**Arabidopsis thaliana FLA17 Fasciclin-like arabinogalactan protein 17**

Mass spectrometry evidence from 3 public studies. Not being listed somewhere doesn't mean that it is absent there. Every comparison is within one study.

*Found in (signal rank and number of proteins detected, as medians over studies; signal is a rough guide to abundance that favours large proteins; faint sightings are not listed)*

  leaf	#2600 of 4300 (1 study)

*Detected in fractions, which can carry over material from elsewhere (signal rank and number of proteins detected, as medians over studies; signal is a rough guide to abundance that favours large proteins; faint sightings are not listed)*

  hypocotyl, cytosol	#870 of 2900 (1 study)

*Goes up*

  nitrogen starvation vs control with nitrogen, in atg5 knockout, in Arabidopsis thaliana plants: 1.8× (n=4)